FAD/NAD(P)-binding oxidoreductase family protein (CTF2A) in Arabidopsis thaliana

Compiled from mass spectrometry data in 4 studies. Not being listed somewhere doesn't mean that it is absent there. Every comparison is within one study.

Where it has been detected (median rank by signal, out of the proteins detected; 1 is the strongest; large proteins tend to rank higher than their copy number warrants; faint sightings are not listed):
- seed | no. 4800 of 7800 (1 study)
- whole plant | no. 6200 of 10000 (1 study)

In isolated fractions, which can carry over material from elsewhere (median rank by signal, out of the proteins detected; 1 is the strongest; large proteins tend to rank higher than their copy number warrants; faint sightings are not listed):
- shoot, thylakoids | no. 650 of 2600 (1 study)

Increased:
- Cvi-0 vs Col-0, imbibed seeds, polysomal fraction — seeds of Arabidopsis thaliana accession Cvi-0 vs seeds of Arabidopsis thaliana accession Col-0 — 4.6× (n=3)